## Arabidopsis thaliana GGB – Geranylgeranyl transferase type-1 subunit beta

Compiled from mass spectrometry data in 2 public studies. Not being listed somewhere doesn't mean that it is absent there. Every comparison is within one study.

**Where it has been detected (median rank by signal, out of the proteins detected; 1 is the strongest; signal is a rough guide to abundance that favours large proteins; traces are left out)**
- seedling	rank 4200 of 6100 (1 study)

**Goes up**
- nitrogen starvation vs control with nitrogen — Arabidopsis thaliana Col-0 plants — quantified only in nitrogen starvation (n=4)
- nitrogen starvation vs control with nitrogen, in atg5 knockout — Arabidopsis thaliana plants — 3.4× (n=4)
- carbon starvation vs control with carbon, in atg7 knockout — Arabidopsis thaliana plants — 7× (n=4)
- carbon starvation vs control with carbon, in atg8 nine-gene mutant — Arabidopsis thaliana plants — quantified only in atg8 carbon starvation (n=4)
- nitrogen starvation vs control with nitrogen, in atg8 nine-gene mutant — Arabidopsis thaliana plants — 3.7× (n=4)